# glcB (Malate synthase G) in Mycobacterium tuberculosis [P9WK17]

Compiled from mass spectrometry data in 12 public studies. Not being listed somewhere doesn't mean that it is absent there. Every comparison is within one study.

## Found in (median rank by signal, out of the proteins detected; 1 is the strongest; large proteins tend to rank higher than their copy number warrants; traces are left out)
- cultured cells — no. 55 of 2000 (11 studies, middle half 34 to 120)

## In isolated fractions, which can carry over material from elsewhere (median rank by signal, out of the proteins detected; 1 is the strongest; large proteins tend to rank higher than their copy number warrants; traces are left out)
- cultured cells, culture medium — no. 64 of 760 (2 studies, 52 to 76)

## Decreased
- acid stress pH 4.5 vs pH 6.5 — culture filtrate of Mycobacterium tuberculosis clinical isolate S169 cultures — 20-fold (n=3)